Arabidopsis thaliana At3g58450 ((thale cress) hypothetical protein)

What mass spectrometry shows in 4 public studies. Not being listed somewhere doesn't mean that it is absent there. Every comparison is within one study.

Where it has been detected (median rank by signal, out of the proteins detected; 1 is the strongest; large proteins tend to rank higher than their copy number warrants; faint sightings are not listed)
* dry seed | no. 260 of 2800 (1 study)

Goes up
* carbon starvation vs control with carbon, in atg8 nine-gene mutant — Arabidopsis thaliana plants — 2-fold (n=4)

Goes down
* YFP-AFP2 overexpression vs dwa1 dwa2 double mutant, both in dwa1 dwa2 background — dry seeds of Arabidopsis thaliana — 2.1-fold (n=3)
* 72 h white light vs 0 h (etiolated) — whole seedlings of Arabidopsis thaliana Col-0 grown 3 days in the dark — 1.5-fold (n=3)
* 96 h white light vs 0 h (etiolated) — whole seedlings of Arabidopsis thaliana Col-0 grown 3 days in the dark — 1.7-fold (n=3)
* heterozygous uS10c deletion vs wild type — 3-day-old Arabidopsis thaliana seedlings — 1.9-fold (n=3)